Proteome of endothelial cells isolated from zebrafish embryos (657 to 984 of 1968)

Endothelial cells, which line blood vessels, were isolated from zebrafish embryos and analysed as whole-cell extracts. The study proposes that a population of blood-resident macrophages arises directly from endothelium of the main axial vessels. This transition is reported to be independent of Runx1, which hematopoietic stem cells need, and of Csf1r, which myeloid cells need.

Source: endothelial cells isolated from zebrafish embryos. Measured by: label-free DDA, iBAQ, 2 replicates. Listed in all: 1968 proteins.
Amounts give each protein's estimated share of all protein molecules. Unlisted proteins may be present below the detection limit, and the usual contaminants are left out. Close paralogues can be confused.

| Rank | Symbol | Accession | Protein | Amount (ppm) | Seen in |
| --- | --- | --- | --- | --- | --- |
| 657 | sae1 | Q6IQS6 | SUMO-activating enzyme subunit 1 | 110 | 2/2 |
| 658 | glrx5 | Q6PBM1 | Glutaredoxin-related protein 5, mitochondrial | 110 | 1/2 |
| 659 | hnrpkl | B8JLJ8 | Heterogeneous nuclear ribonucleoprotein K | 110 | 2/2 |
| 660 | A0A2R8RRC9 | A0A2R8RRC9 |  | 110 | 2/2 |
| 661 | srm | F1R3G8 | Spermidine synthase | 110 | 2/2 |
| 662 | tax1bp3 | Q8AWD4 | Tax1-binding protein 3 | 110 | 2/2 |
| 663 | aars | Q1LVL2 | Alanine--tRNA ligase, cytoplasmic | 110 | 2/2 |
| 664 | vbp1 | Q503D5 | Prefoldin subunit 3 | 110 | 1/2 |
| 665 | calub | Q7SXV9 | Calumenin-B | 110 | 1/2 |
| 666 | nudt21 | Q7T3C6 | Cleavage and polyadenylation specificity factor subunit 5 | 110 | 2/2 |
| 667 | A0A0G2KJA6 | A0A0G2KJA6 |  | 110 | 2/2 |
| 668 | ahnak | F1QZ50 | AHNAK nucleoprotein | 110 | 2/2 |
| 669 | myh9a | F8W3L6 |  | 110 | 2/2 |
| 670 | tmpoa | A0A2R8Q454 | Thymopoietin a | 110 | 2/2 |
| 671 | suclg2 | F1R7X5 | Succinyl-CoA ligase subunit beta | 110 | 2/2 |
| 672 | cox7a2l | Q7SXI1 | Cytochrome c oxidase subunit 7A2-like, mitochondrial | 110 | 2/2 |
| 673 | sparc | E9QJA9 |  | 110 | 1/2 |
| 674 | rbbp4 | Q6P3H7 | Histone-binding protein RBBP4 | 110 | 1/2 |
| 675 | ndufb8 | Q6P5L5 | NADH dehydrogenase [ubiquinone] 1 beta subcomplex subunit 8, mitochondrial | 110 | 1/2 |
| 676 | psmd14 | F1QHE5 |  | 110 | 2/2 |
| 677 | aldh7a1 | F1QR17 |  | 110 | 2/2 |
| 678 | uba2 | Q7SXG4 | SUMO-activating enzyme subunit 2 | 110 | 2/2 |
| 679 | erp44 | Q6P3G9 | Endoplasmic reticulum protein 44 | 110 | 2/2 |
| 680 | A0A0G2KHK8 | A0A0G2KHK8 |  | 110 | 2/2 |
| 681 | rpn1 | F1QTB5 | Dolichyl-diphosphooligosaccharide--protein glycosyltransferase subunit 1 | 110 | 2/2 |
| 682 | lbr | Q5RJ97 |  | 110 | 2/2 |
| 683 | akap8l | A0A0H2UKW6 | A kinase (PRKA) anchor protein 8-like | 110 | 2/2 |
| 684 | phpt1 | Q6DC18 | 14 kDa phosphohistidine phosphatase | 110 | 1/2 |
| 685 | ak1 | Q68EH2 | Adenylate kinase isoenzyme 1 | 110 | 2/2 |
| 686 | gnai1 | Q7T3D3 | Guanine nucleotide-binding protein G(i) subunit alpha-1 | 100 | 2/2 |
| 687 | ilf3 | Q6NXA4 | Interleukin enhancer-binding factor 3 homolog | 100 | 2/2 |
| 688 | F1R3Q3 | F1R3Q3 |  | 100 | 2/2 |
| 689 | pabpn1 | A7YYD9 | Pabpn1 protein | 100 | 2/2 |
| 690 | jpt1b | Q6TGZ7 | HN1 protein | 100 | 1/2 |
| 691 | nop56 | Q6DRE5 | Nucleolar protein 56 | 100 | 1/2 |
| 692 | dbnlb | F1QIB3 | Drebrin-like b | 100 | 2/2 |
| 693 | dnaja2a | Q7ZUP5 | DnaJ homolog subfamily A member 2 | 100 | 2/2 |
| 694 | adh5 | Q6NXA6 | S-(hydroxymethyl)glutathione dehydrogenase | 100 | 2/2 |
| 695 | mcm6 | F1R5P3 | DNA helicase | 100 | 2/2 |
| 696 | gnai2a | Q6TNT8 | Guanine nucleotide-binding protein G(i) subunit alpha-2 | 100 | 2/2 |
| 697 | fxyd6l | X1WE12 | FXYD domain-containing ion transport regulator | 100 | 2/2 |
| 698 | hyou1 | Q7ZUW2 | Hypoxia up-regulated protein 1 | 100 | 2/2 |
| 699 | mgst3b | A1A5Y1 | Glutathione S-transferase 3, mitochondrial | 100 | 1/2 |
| 700 | cnn2 | Q4F876 | Calponin | 100 | 2/2 |
| 701 | hmgb1b | X1WFI9 | High mobility group box 1b | 100 | 2/2 |
| 702 | mcm3 | Q5RIC5 | DNA helicase | 99 | 2/2 |
| 703 | alpl | F1Q5B5 | Alkaline phosphatase | 99 | 2/2 |
| 704 | syncripl | Q6NYJ5 |  | 99 | 2/2 |
| 705 | A0A2R9YJG7 | A0A2R9YJG7 |  | 99 | 2/2 |
| 706 | eif3d | Q6TH15 | Eukaryotic translation initiation factor 3 subunit D | 99 | 2/2 |
| 707 | zgc:101000 | F1QFR5 |  | 99 | 2/2 |
| 708 | si:dkey-29f10.1 | Q6TH01 | Protein C10 | 99 | 1/2 |
| 709 | mgarpa | E7F5B6 | Si:ch211-235e9.8 | 98 | 1/2 |
| 710 | rcn3 | I3IRX8 | Reticulocalbin 3, EF-hand calcium-binding domain | 98 | 1/2 |
| 711 | apex1 | A0MTA1 | DNA repair nuclease APEX1 | 98 | 2/2 |
| 712 | im:7154036 | E7F448 |  | 97 | 1/2 |
| 713 | cst14b.1 | A0A2R8QDV2 | Cystatin-B | 97 | 1/2 |
| 714 | sord | F1Q713 | Sorbitol dehydrogenase | 97 | 2/2 |
| 715 | copb2 | B0R171 |  | 97 | 2/2 |
| 716 | mat2aa | F1QYU7 | S-adenosylmethionine synthase | 97 | 2/2 |
| 717 | grpel1 | Q32PS5 | GrpE protein homolog | 96 | 2/2 |
| 718 | thop1 | Q6DHR6 | Thimet oligopeptidase | 96 | 2/2 |
| 719 | paip2b | B8A589 |  | 95 | 1/2 |
| 720 | pycr1b | F1RDD0 | Pyrroline-5-carboxylate reductase | 95 | 2/2 |
| 721 | eif3f | R4GEX4 |  | 95 | 2/2 |
| 722 | capza1b | Q6ZM50 | F-actin-capping protein subunit alpha | 95 | 2/2 |
| 723 | myef2 | F1QRQ0 |  | 94 | 2/2 |
| 724 | skic8 | Q6P5M2 | Superkiller complex protein 8 | 94 | 1/2 |
| 725 | f13a1b | F1R1R7 |  | 94 | 2/2 |
| 726 | rpl22l1 | Q0VFW0 | Large ribosomal subunit protein eL22 | 93 | 1/2 |
| 727 | coro1a | Q7SX58 | Coronin | 93 | 2/2 |
| 728 | ubqln4 | F1Q8U2 |  | 93 | 1/2 |
| 729 | sgta | Q6NXA1 | Small glutamine-rich tetratricopeptide repeat-containing protein alpha | 93 | 1/2 |
| 730 | psme3 | Q7ZU20 | Proteasome activator complex subunit 3 | 93 | 2/2 |
| 731 | eif3g | Q6DRC4 | Eukaryotic translation initiation factor 3 subunit G | 93 | 2/2 |
| 732 | cavin2b | F1R665 | Caveolae-associated protein 2b | 92 | 2/2 |
| 733 | bzw1a | Q6PD83 | eIF5-mimic protein 2-A | 92 | 2/2 |
| 734 | zgc:92027 | F1QMK6 |  | 92 | 1/2 |
| 735 | ckbb | Q8AY63 | creatine kinase | 92 | 2/2 |
| 736 | nop58 | Q6P6X6 | Nucleolar protein 58 | 92 | 2/2 |
| 737 | fscn1a | F1QET7 | Fascin | 92 | 2/2 |
| 738 | dad1 | A7E2L0 | Dolichyl-diphosphooligosaccharide--protein glycosyltransferase subunit DAD1 | 92 | 1/2 |
| 739 | pgam1a | Q7SZR4 | Phosphoglycerate mutase | 91 | 2/2 |
| 740 | tnnt3b | Q7ZZW4 | Fast muscle troponin T isoform TnnT3b | 91 | 2/2 |
| 741 | mapre1a | Q6P020 | Microtubule-associated protein RP/EB family member 1 | 90 | 2/2 |
| 742 | snrpc | Q8JGS0 | U1 small nuclear ribonucleoprotein C | 90 | 1/2 |
| 743 | eif3m | Q7T3B0 | Eukaryotic translation initiation factor 3 subunit M | 90 | 2/2 |
| 744 | immt | Q6PFS4 | MICOS complex subunit MIC60 | 90 | 2/2 |
| 745 | pa2g4a | Q8AW82 | Novel protein similar to human proliferation-associated 2G4 protein (PA2G4) | 90 | 2/2 |
| 746 | lsm6 | Q6IMW9 | U6 snRNA-associated Sm-like protein LSm6 | 90 | 2/2 |
| 747 | lamp2 | Q5BKX3 | Lysosomal membrane glycoprotein 2 | 90 | 2/2 |
| 748 | puf60b | Q6IQE0 | Poly(U)-binding-splicing factor PUF60-B | 90 | 2/2 |
| 749 | hdlbpa | F1R9Y8 |  | 89 | 2/2 |
| 750 | rida | Q3B7E4 | 2-iminobutanoate/2-iminopropanoate deaminase | 89 | 1/2 |
| 751 | tmed10 | A0A2R8QEQ4 | Transmembrane emp24 domain-containing protein 10 isoform 2 precursor | 89 | 2/2 |
| 752 | skp1 | Q6PBY8 | S-phase kinase-associated protein 1 | 88 | 2/2 |
| 753 | txnl1 | F6NTA0 | Thioredoxin-like 1 | 88 | 2/2 |
| 754 | crkl | Q6PH06 | Crk-like protein | 88 | 1/2 |
| 755 | eif3ea/eif3eb | Q6DRI1 | Eukaryotic translation initiation factor 3 subunit E-A | 88 | 2/2 |
| 756 | apoa1b | A0A0R4IKF0 | Apolipoprotein A-Ib | 88 | 2/2 |
| 757 | akr1a1b | Q568L5 | Aldo-keto reductase family 1 member A1-B | 88 | 2/2 |
| 758 | ralab | Q5U3A3 | small monomeric GTPase | 87 | 2/2 |
| 759 | rnps1 | Q6PG31 | RNA-binding protein with serine-rich domain 1 | 87 | 2/2 |
| 760 | pdha1a | Q6P948 | Pyruvate dehydrogenase E1 component subunit alpha | 87 | 2/2 |
| 761 | adi1 | Q6PBX5 | Acireductone dioxygenase | 87 | 1/2 |
| 762 | sf3b3 | Q1LVE8 | Splicing factor 3B subunit 3 | 87 | 2/2 |
| 763 | eif4ebp1 | Q6PFS8 | Eukaryotic translation initiation factor 4E-binding protein 1 | 87 | 1/2 |
| 764 | coro1ca | B0R0D7 | Coronin-1C-A | 86 | 2/2 |
| 765 | dpp3 | Q6DI20 | Dipeptidyl peptidase 3 | 86 | 2/2 |
| 766 | eif2s2 | F1Q8P7 |  | 85 | 1/2 |
| 767 | hnrnpc | Q803J4 | Heterogeneous nuclear ribonucleoprotein C | 85 | 1/2 |
| 768 | sypl2a | F1Q7F9 | Synaptophysin-like 2a | 85 | 2/2 |
| 769 | crip2 | F1QZB0 | Cysteine-rich protein 2 | 85 | 2/2 |
| 770 | tmed9 | Q561X2 | Tmed9 protein | 84 | 2/2 |
| 771 | ctnna1 | Q9PVF8 | Catenin alpha-1 | 84 | 2/2 |
| 772 | polr2eb | Q6DEG5 | DNA-directed RNA polymerases I, II, and III subunit RPABC1 | 83 | 2/2 |
| 773 | capns1b | B3DFQ1 | Calpain small subunit 1b isoform X1 | 83 | 2/2 |
| 774 | abhd14b | Q7T387 | Putative protein-lysine deacylase ABHD14B | 83 | 1/2 |
| 775 | pccb | B0V0X1 | Propionyl-CoA carboxylase beta chain, mitochondrial | 82 | 2/2 |
| 776 | gm2a | Q568N7 | GM2 ganglioside activator | 82 | 1/2 |
| 777 | ndufa5 | Q5BJA2 | NADH dehydrogenase [ubiquinone] 1 alpha subcomplex subunit 5 | 82 | 2/2 |
| 778 | hexb | A2BHD8 | Beta-hexosaminidase | 82 | 2/2 |
| 779 | ruvbl1 | Q8AWW7 | RuvB-like 1 | 82 | 2/2 |
| 780 | got1 | Q7ZUW8 | Aspartate aminotransferase | 81 | 2/2 |
| 781 | cyt1l | Q1LXJ7 | Type I cytokeratin, enveloping layer,-like | 81 | 2/2 |
| 782 | vps4b | A5WWM0 | vesicle-fusing ATPase | 81 | 2/2 |
| 783 | ckmb | Q7T306 | creatine kinase | 81 | 1/2 |
| 784 | erlin1 | Q58EG2 | Erlin-1 | 80 | 2/2 |
| 785 | smarcc1a | F1Q9K1 | SWI/SNF complex subunit SMARCC1 isoform X1 | 80 | 2/2 |
| 786 | A0A0R4IRJ8 | A0A0R4IRJ8 |  | 80 | 2/2 |
| 787 | zgc:110158 | Q503T8 | Uncharacterized protein LOC553590 isoform 2 | 80 | 1/2 |
| 788 | myh7bb | E9QF07 | Myosin-7B | 80 | 2/2 |
| 789 | sfxn3 | B8JJ32 | Sideroflexin | 80 | 2/2 |
| 790 | rab14 | Q7ZVX4 | Ras-related protein Rab-14 | 79 | 2/2 |
| 791 | psmd1 | F1QK93 | 26S proteasome non-ATPase regulatory subunit 1 | 79 | 2/2 |
| 792 | pcca | A0A2R8PV58 |  | 79 | 2/2 |
| 793 | sf3b5 | Q6ZM78 | Splicing factor 3B subunit 5 | 78 | 1/2 |
| 794 | snrpa | Q6P2T1 | U1 small nuclear ribonucleoprotein A | 78 | 2/2 |
| 795 | ppp6c | Q7ZUS7 | Serine/threonine-protein phosphatase | 78 | 2/2 |
| 796 | epcam | B8JM11 |  | 77 | 2/2 |
| 797 | fh | Q7SX99 | Fumarate hydratase, mitochondrial | 77 | 2/2 |
| 798 | aqp8b | D3U0R1 |  | 77 | 2/2 |
| 799 | serpinh1b | F1QQ04 | Serpin H1 | 77 | 2/2 |
| 800 | acat1 | Q6AZA0 | Acetyl-CoA acetyltransferase, mitochondrial | 77 | 2/2 |
| 801 | adssl | F1Q9U6 | Adenylosuccinate synthetase | 77 | 2/2 |
| 802 | ca2 | F1R454 |  | 77 | 2/2 |
| 803 | ywhah | Q7T3G2 | 14-3-3 protein eta | 77 | 2/2 |
| 804 | zgc:92380 | Q6DBU4 | Uncharacterized protein LOC445086 | 76 | 1/2 |
| 805 | ndufa12 | Q498W6 | NADH dehydrogenase [ubiquinone] 1 alpha subcomplex subunit 12 | 76 | 2/2 |
| 806 | txn2 | Q6P131 | Thioredoxin, mitochondrial | 76 | 1/2 |
| 807 | psmb5 | B0R028 | Proteasome subunit beta type | 76 | 2/2 |
| 808 | sult6b1 | F1QYJ6 | Sulfotransferase 6B1 | 76 | 2/2 |
| 809 | adh8b | Q7T2J4 | Alcohol dehydrogenase 8b | 76 | 2/2 |
| 810 | eif3i | Q7ZV55 | Eukaryotic translation initiation factor 3 subunit I | 75 | 2/2 |
| 811 | glulb | Q7ZVF2 | Glutamine synthetase | 75 | 2/2 |
| 812 | rrm1 | P79732 | Ribonucleoside-diphosphate reductase large subunit | 75 | 2/2 |
| 813 | zgc:77262 | Q6P0G2 | RNA-binding protein 14 | 74 | 2/2 |
| 814 | hibadhb | F1QE62 | 3-hydroxyisobutyrate dehydrogenase | 74 | 2/2 |
| 815 | rab5c | Q7ZVP2 | small monomeric GTPase | 74 | 2/2 |
| 816 | chp1 | Q7T2F7 | Calcineurin B homologous protein 1 | 74 | 1/2 |
| 817 | cyc1 | Q3B7R0 | Cytochrome c1, heme protein, mitochondrial | 74 | 2/2 |
| 818 | hspa4b | Q6NZU0 |  | 74 | 2/2 |
| 819 | hdac1 | A0A2R8QIW0 | Histone deacetylase | 74 | 2/2 |
| 820 | dctn2 | Q7T3H1 | Dynactin subunit 2 | 74 | 1/2 |
| 821 | rab11a | Q5U3E1 | small monomeric GTPase | 74 | 2/2 |
| 822 | txndc17 | Q6DBT3 | Thioredoxin domain-containing protein 17 | 73 | 1/2 |
| 823 | api5 | R4GDP5 | Apoptosis inhibitor 5 | 73 | 2/2 |
| 824 | carhsp1 | Q6PHF1 | Calcium-regulated heat-stable protein 1 | 72 | 1/2 |
| 825 | cbx5 | A1L223 | Cbx5 protein | 72 | 2/2 |
| 826 | gcat | F6P2R4 | 2-amino-3-ketobutyrate coenzyme A ligase, mitochondrial | 72 | 2/2 |
| 827 | rab41 | Q4V957 | RAB41, member RAS oncogene family | 72 | 2/2 |
| 828 | ndufa2 | Q4VBI5 | NADH dehydrogenase [ubiquinone] 1 alpha subcomplex subunit 2 | 72 | 2/2 |
| 829 | dysf | F1QIS3 | Dysferlin isoform X10 | 72 | 1/2 |
| 830 | arhgdig | Q7SZQ6 | Rho GDP dissociation inhibitor (GDI) gamma | 72 | 2/2 |
| 831 | fen1 | Q6TNU4 | Flap endonuclease 1 | 71 | 2/2 |
| 832 | top1a | Q1ED17 | DNA topoisomerase I | 71 | 2/2 |
| 833 | capgb | A0A0R4IML0 | Macrophage-capping protein | 71 | 2/2 |
| 834 | actl6a | F1R473 |  | 71 | 2/2 |
| 835 | hmgb3a | F1QGP8 | High mobility group box 3a | 71 | 1/2 |
| 836 | tardbp | Q802C7 |  | 71 | 2/2 |
| 837 | nudc | Q6NV13 |  | 71 | 2/2 |
| 838 | ugt1b4 | F1QEF1 |  | 71 | 2/2 |
| 839 | atp2a2b | A0A0R4IQS8 | Calcium-transporting ATPase | 70 | 2/2 |
| 840 | ehd1b | Q66HW2 | EH domain-containing protein 1 | 70 | 2/2 |
| 841 | actr1b | Q7ZUZ2 | Actin related protein 1, centractin | 70 | 2/2 |
| 842 | cse1l | Q7SZC2 | Exportin-2 | 70 | 2/2 |
| 843 | naa40 | Q568K5 | N-alpha-acetyltransferase 40 | 70 | 1/2 |
| 844 | sec13 | Q7T2E1 | Protein SEC13 homolog | 70 | 1/2 |
| 845 | manf | F1QDQ5 |  | 70 | 2/2 |
| 846 | sult2st1 | E7F734 | Sulfotransferase | 70 | 2/2 |
| 847 | lrpap1 | A0A2R8QMD9 |  | 69 | 2/2 |
| 848 | mcm4 | Q6NZV2 | DNA replication licensing factor MCM4 | 69 | 2/2 |
| 849 | arcn1b | Q7ZU89 | Coatomer subunit delta | 68 | 2/2 |
| 850 | mydgf | Q6DGL1 | Myeloid-derived growth factor | 68 | 1/2 |
| 851 | si:dkey-222f8.3 | B3DK73 | Uridylate-specific endoribonuclease | 68 | 2/2 |
| 852 | rock2a | Q90Y37 | Rho-associated protein kinase | 68 | 2/2 |
| 853 | vtg3 | F1QQQ3 | Vitellogenin 3, phosvitinless | 68 | 2/2 |
| 854 | hsdl2 | Q6P5L8 | Hydroxysteroid dehydrogenase-like protein 2 | 67 | 2/2 |
| 855 | rbbp9 | Q1MT41 | Retinoblastoma-binding protein 9 | 67 | 1/2 |
| 856 | rad23aa | F1QHZ1 |  | 67 | 1/2 |
| 857 | rbfox1l/rbfox1 | Q7ZT82 | RNA binding protein fox-1 homolog 1-like | 67 | 2/2 |
| 858 | A0A0G2KNY9 | A0A0G2KNY9 |  | 66 | 2/2 |
| 859 | fnta | A1L1V1 | Protein farnesyltransferase/geranylgeranyltransferase type-1 subunit alpha | 66 | 2/2 |
| 860 | rhebl1 | Q08CD8 | GTP-binding protein Rheb | 66 | 2/2 |
| 861 | lsm1 | Q6DBW5 | U6 snRNA-associated Sm-like protein LSm1 | 66 | 1/2 |
| 862 | eif4bb | F1Q8G3 | Eukaryotic translation initiation factor 4B | 66 | 2/2 |
| 863 | aifm1 | F1RBU6 |  | 66 | 2/2 |
| 864 | gspt1l | Q7T358 | G1 to S phase transition 1 | 66 | 2/2 |
| 865 | prep | Q503E2 | Prolyl endopeptidase | 65 | 2/2 |
| 866 | pycard | Q9I9N6 | Apoptosis-associated speck-like protein containing a CARD | 65 | 2/2 |
| 867 | snrnp70 | E7EY23 | U1 small nuclear ribonucleoprotein 70 kDa | 65 | 1/2 |
| 868 | ndufa6 | F1RBK6 | NADH dehydrogenase [ubiquinone] 1 alpha subcomplex subunit 6 | 65 | 1/2 |
| 869 | myh10 | I3ISA3 | Myosin, heavy chain 10, non-muscle | 65 | 2/2 |
| 870 | cwc22 | Q08C72 | Pre-mRNA-splicing factor CWC22 homolog | 65 | 1/2 |
| 871 | hnrnpl2 | A0A0R4IVC0 | Heterogeneous nuclear ribonucleoprotein L2 | 65 | 2/2 |
| 872 | cdkn2aipnl | I3IS51 | CDKN2A-interacting protein N-terminal-like | 65 | 1/2 |
| 873 | prkcsh | F1RBW3 |  | 64 | 2/2 |
| 874 | paics | Q7ZUN6 | Bifunctional phosphoribosylaminoimidazole carboxylase/phosphoribosylaminoimidazole succinocarboxamide synthetase isoform X2 | 64 | 1/2 |
| 875 | chmp4c | Q6IQ73 | Charged multivesicular body protein 4c | 64 | 2/2 |
| 876 | gstt1a | E7EZ94 | glutathione transferase | 64 | 2/2 |
| 877 | btf3l4 | Q6PC91 | Transcription factor BTF3 homolog 4 | 64 | 1/2 |
| 878 | smc3 | Q1LVV8 | Structural maintenance of chromosomes protein | 64 | 2/2 |
| 879 | ppp1cb | F1QI59 | Serine/threonine-protein phosphatase | 63 | 1/2 |
| 880 | hsd17b10 | Q5XJS8 | 3-hydroxyacyl-CoA dehydrogenase type-2 | 63 | 1/2 |
| 881 | clic2 | F1QTI1 | Chloride intracellular channel protein | 63 | 2/2 |
| 882 | eci1 | F1QX93 |  | 63 | 1/2 |
| 883 | bsg | Q6PH44 | Basigin | 63 | 1/2 |
| 884 | snap23.1 | Q7ZVE4 | Synaptosomal-associated protein | 63 | 2/2 |
| 885 | A0A0R4ILY1 | A0A0R4ILY1 |  | 63 | 2/2 |
| 886 | cbx1a | F1QM86 | Chromobox homolog 1a (HP1 beta homolog Drosophila) | 63 | 1/2 |
| 887 | palm1a | E9QIM7 | Paralemmin-1 | 63 | 1/2 |
| 888 | ppp1caa | Q6NSN6 | Serine/threonine-protein phosphatase | 63 | 2/2 |
| 889 | psmd4b | Q561Y1 | 26S proteasome non-ATPase regulatory subunit 4 | 63 | 2/2 |
| 890 | sdha | Q7ZVF3 | Succinate dehydrogenase [ubiquinone] flavoprotein subunit, mitochondrial | 62 | 2/2 |
| 891 | A0A2R8Q837 | A0A2R8Q837 |  | 62 | 2/2 |
| 892 | pafah1b3 | Q7ZTU4 | Platelet-activating factor acetylhydrolase IB subunit alpha1 | 62 | 1/2 |
| 893 | tln1 | Q5U7N6 | Talin-1 | 61 | 2/2 |
| 894 | nasp | F1QNE0 | Nuclear autoantigenic sperm protein | 61 | 2/2 |
| 895 | si:dkey-29p23.2 | H0WFH9 |  | 61 | 1/2 |
| 896 | ndufs2 | F1Q4N4 | NADH dehydrogenase [ubiquinone] iron-sulfur protein 2, mitochondrial | 61 | 2/2 |
| 897 | nup62l | E9QIQ3 | Nuclear pore glycoprotein p62 | 61 | 2/2 |
| 898 | sars1 | Q6DRC0 | Serine--tRNA ligase, cytoplasmic | 61 | 2/2 |
| 899 | mylpfb | Q66I73 | Myosin regulatory light chain 2, skeletal muscle isoform B | 60 | 2/2 |
| 900 | kars | A0A0R4IC11 | Lysine--tRNA ligase | 60 | 2/2 |
| 901 | ndrg2 | Q5PR98 | Protein NDRG2 | 60 | 1/2 |
| 902 | ssrp1a | F1QEB4 | FACT complex subunit SSRP1 | 60 | 2/2 |
| 903 | rras2 | Q568M0 | RAS-related 2 | 60 | 2/2 |
| 904 | sucla2 | Q6PBI0 | Succinyl-CoA ligase subunit beta | 60 | 2/2 |
| 905 | lamtor5 | E7FA90 | Ragulator complex protein LAMTOR5 | 60 | 1/2 |
| 906 | A0A2R8PVJ3 | A0A2R8PVJ3 |  | 60 | 2/2 |
| 907 | smyhc1 | A0A0R4INI3 | Slow myosin heavy chain 1 | 59 | 2/2 |
| 908 | gnpda2 | E7F0E2 | Glucosamine-6-phosphate isomerase | 59 | 2/2 |
| 909 | sh3bgrl | Q7T2A8 | SH3 domain-binding glutamic acid-rich-like protein | 58 | 1/2 |
| 910 | gars | F1QUV7 |  | 58 | 2/2 |
| 911 | eif3c | Q6PFQ2 | Eukaryotic translation initiation factor 3 subunit C | 58 | 1/2 |
| 912 | prdx5 | Q502C8 | Peroxiredoxin-5 | 58 | 2/2 |
| 913 | zgc:101040 | Q6DEG7 | arylamine N-acetyltransferase | 58 | 2/2 |
| 914 | add3a | Q1LUP2 | Adducin 3 (gamma) a | 58 | 2/2 |
| 915 | decr1 | F1QB21 |  | 58 | 2/2 |
| 916 | A0A2R8Q212 | A0A2R8Q212 |  | 57 | 1/2 |
| 917 | blmh | F1R4G2 |  | 57 | 2/2 |
| 918 | myg1 | A0A140LG01 | Myg1 exonuclease | 57 | 2/2 |
| 919 | aldh4a1 | Q7SY23 | Delta-1-pyrroline-5-carboxylate dehydrogenase, mitochondrial | 57 | 2/2 |
| 920 | efhd2 | Q1LVD7 | EF-hand domain family, member D2 | 57 | 1/2 |
| 921 | hmgb3b | E7F0H8 |  | 57 | 2/2 |
| 922 | cat | Q9PT92 | Catalase | 57 | 2/2 |
| 923 | ddi2 | Q6TH22 | Protein DDI1 homolog 2 | 57 | 1/2 |
| 924 | surf4l | Q6DGJ8 | Surfeit locus protein 4 | 56 | 2/2 |
| 925 | cav1 | Q6YLH8 | Caveolin | 56 | 1/2 |
| 926 | dars | F1R246 |  | 56 | 2/2 |
| 927 | si:ch211-288g17.3 | A3KPI6 | Chromosomal protein D1 | 56 | 2/2 |
| 928 | tmod2 | F1QJZ6 |  | 55 | 2/2 |
| 929 | ahcyl1 | A5PMG3 | Adenosylhomocysteinase | 55 | 2/2 |
| 930 | sigmar1 | Q7ZWG9 | Sigma non-opioid intracellular receptor 1 | 55 | 2/2 |
| 931 | ndufb10 | F1QJ56 |  | 55 | 1/2 |
| 932 | actn1 | B8JHU4 | Actinin, alpha 1 | 55 | 2/2 |
| 933 | srsf6a | F1QNA5 |  | 54 | 1/2 |
| 934 | capn2a | A0A0R4IFK0 |  | 54 | 2/2 |
| 935 | farsa | Q1JPX3 | Phenylalanine--tRNA ligase alpha subunit | 54 | 2/2 |
| 936 | ddt | F1QJV7 |  | 54 | 2/2 |
| 937 | acsf2 | Q0P4F7 | Medium-chain acyl-CoA ligase ACSF2, mitochondrial | 54 | 2/2 |
| 938 | pdcd6ip | B8JLR1 | Programmed cell death 6-interacting protein | 54 | 2/2 |
| 939 | sar1b | Q6PBX2 | small monomeric GTPase | 53 | 2/2 |
| 940 | rcc1 | Q6NY65 | Regulator of chromosome condensation | 53 | 2/2 |
| 941 | pitpnb | F1QRW4 | Phosphatidylinositol transfer protein beta isoform | 53 | 1/2 |
| 942 | copg2 | Q9PUE4 | Coatomer subunit gamma-2 | 53 | 2/2 |
| 943 | got2a | Q7SYK7 | Aspartate aminotransferase, mitochondrial | 53 | 2/2 |
| 944 | snx5 | Q6DI32 |  | 52 | 2/2 |
| 945 | xpo1a | E7F0E8 | Exportin-1 | 52 | 2/2 |
| 946 | agr2 | Q5RZ65 | Anterior gradient protein 2 homolog | 52 | 1/2 |
| 947 | brk1 | Q6IQ86 | Probable protein BRICK1 | 52 | 1/2 |
| 948 | anxa1a | Q804H2 | Annexin | 52 | 2/2 |
| 949 | mapk3 | Q7ZVK8 | Mitogen-activated protein kinase | 52 | 2/2 |
| 950 | ndufab1b | F1QCE9 | Acyl carrier protein | 52 | 1/2 |
| 951 | mcamb | F1QIU5 |  | 52 | 2/2 |
| 952 | hmgn2 | Q3B732 | High mobility group nucleosomal-binding domain 2 | 51 | 1/2 |
| 953 | parp1 | Q5RHR0 | Poly [ADP-ribose] polymerase 1 | 51 | 1/2 |
| 954 | dpysl2b | A8DZ95 |  | 51 | 2/2 |
| 955 | ppih | Q6TLD7 | Peptidyl-prolyl cis-trans isomerase | 51 | 2/2 |
| 956 | supt16h | A5A4L9 | FACT complex subunit | 51 | 2/2 |
| 957 | hddc3 | Q568P1 | Guanosine-3',5'-bis(diphosphate) 3'-pyrophosphohydrolase MESH1 | 50 | 1/2 |
| 958 | anxa1c | Q804H0 | Annexin | 50 | 2/2 |
| 959 | micos13 | Q1LUK1 | MICOS complex subunit MIC13 | 50 | 1/2 |
| 960 | polr2i | Q1LVK2 | DNA-directed RNA polymerase subunit | 50 | 1/2 |
| 961 | ap2a1 | X1WD71 |  | 50 | 2/2 |
| 962 | smc1al | Q6DRM9 | Structural maintenance of chromosomes protein | 50 | 2/2 |
| 963 | nmt1a | F1QY00 | Glycylpeptide N-tetradecanoyltransferase | 50 | 2/2 |
| 964 | gsto2 | F1QBZ6 |  | 50 | 2/2 |
| 965 | atg3 | Q6PFS7 | Ubiquitin-like-conjugating enzyme ATG3 | 50 | 2/2 |
| 966 | ube2g1a | Q7ZVK2 | Ubiquitin-conjugating enzyme E2 G1 | 49 | 1/2 |
| 967 | mthfd1b | F1QXP5 |  | 49 | 2/2 |
| 968 | casp3a | B8JK21 |  | 49 | 2/2 |
| 969 | spcs3 | Q6NWJ2 | Signal peptidase complex subunit 3 | 49 | 1/2 |
| 970 | npsnl | Q05AP0 | Metalloendopeptidase | 49 | 2/2 |
| 971 | rpia | B8JI15 |  | 49 | 1/2 |
| 972 | pgm1 | F1QF00 |  | 49 | 2/2 |
| 973 | adka | A0A0R4IYX1 | Adenosine kinase | 48 | 2/2 |
| 974 | cand1 | Q5TYZ5 |  | 48 | 2/2 |
| 975 | oxsr1a | A5PLJ7 | non-specific serine/threonine protein kinase | 48 | 2/2 |
| 976 | ganabb | F1Q6Z9 | Neutral alpha-glucosidase AB | 47 | 2/2 |
| 977 | snx12 | Q6NYP1 | Sorting nexin 12 | 47 | 2/2 |
| 978 | bcap31 | Q8JFW7 |  | 47 | 2/2 |
| 979 | hcfc1a | A0A2R8Q6N1 |  | 47 | 2/2 |
| 980 | snx3 | Q3B7E7 | Sorting nexin-3 | 47 | 2/2 |
| 981 | A0A0R4IF39 | A0A0R4IF39 |  | 46 | 2/2 |
| 982 | rab35a | A0A0G2L264 | Ras-related protein Rab-35 | 46 | 2/2 |
| 983 | atp6v1g1 | Q6PBR5 | V-type proton ATPase subunit G | 45 | 1/2 |
| 984 | A0A0R4IUE2 | A0A0R4IUE2 |  | 45 | 2/2 |